## Homo sapiens BMP8A (Bone morphogenetic protein 8A) [Q7Z5Y6]

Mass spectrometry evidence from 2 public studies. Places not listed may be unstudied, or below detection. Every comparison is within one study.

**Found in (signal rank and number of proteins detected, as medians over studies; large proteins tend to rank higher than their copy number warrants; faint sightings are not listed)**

midbrain organoids  rank 2300 of 6300 (1 study)

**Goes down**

auxin-induced UPF1 depletion (18 h) vs DMSO [human HCT116 cells with auxin-inducible degron-tagged UPF1]: 1.6x (n=5)
auxin-induced UPF1 depletion (24 h) vs DMSO [human HCT116 cells with auxin-inducible degron-tagged UPF1]: 2.6x (n=4)